Arabidopsis thaliana AT2G04280.1 (At2g04280)

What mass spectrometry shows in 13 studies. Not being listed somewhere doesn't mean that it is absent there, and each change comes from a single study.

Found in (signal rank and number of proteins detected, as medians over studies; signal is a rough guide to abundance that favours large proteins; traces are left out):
  cell suspension culture | #2600 of 4800 (1 study)
  whole plant | #3300 of 7700 (2 studies, 3100 to 3400)
  leaf epidermis | #2400 of 3700 (1 study)
  seed | #3800 of 7800 (1 study)
  seedling | #3300 of 5800 (3 studies, 2500 to 4000)
  root | #3900 of 6600 (3 studies, 3400 to 4800)

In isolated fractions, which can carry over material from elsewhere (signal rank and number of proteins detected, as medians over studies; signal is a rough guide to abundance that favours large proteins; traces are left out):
  root, plasma membrane | #1300 of 4800 (1 study)
  seed, monosomes | #1800 of 6300 (1 study)

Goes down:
  imbibed (48 h) vs after-ripened seeds, monosomal fraction [seeds of Arabidopsis thaliana accession Col-0]: 4.3-fold (n=3)
  imbibed (48 h) vs after-ripened seeds, monosomal fraction [seeds of Arabidopsis thaliana accession Cvi-0]: 5.9-fold (n=3)